## Arabidopsis thaliana TAR2 (Tryptophan aminotransferase-related protein 2) [Q94A02]

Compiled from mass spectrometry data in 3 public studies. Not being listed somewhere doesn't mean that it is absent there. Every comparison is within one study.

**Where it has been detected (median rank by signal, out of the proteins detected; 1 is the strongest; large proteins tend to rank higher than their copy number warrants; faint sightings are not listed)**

  seedling; no. 3800 of 6800 (1 study)
  whole plant; no. 4900 of 10000 (1 study)

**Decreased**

  carbon starvation vs control with carbon, in Arabidopsis thaliana Col-0 plants: 5.7-fold (n=4)